SYNM – Synemin, Chlorocebus sabaeus

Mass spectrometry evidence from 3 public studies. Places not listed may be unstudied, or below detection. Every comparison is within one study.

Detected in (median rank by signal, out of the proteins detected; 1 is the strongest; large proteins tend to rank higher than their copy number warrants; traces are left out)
Vero E6 cells (Chlorocebus sabaeus with Severe acute respiratory syndrome coronavirus 2)	no. 2000 of 5200 (2 studies, 1500 to 2600)
Vero E6 cells	no. 2400 of 5100 (2 studies, 1600 to 3200)
COS-7 cells	no. 3900 of 7900 (1 study)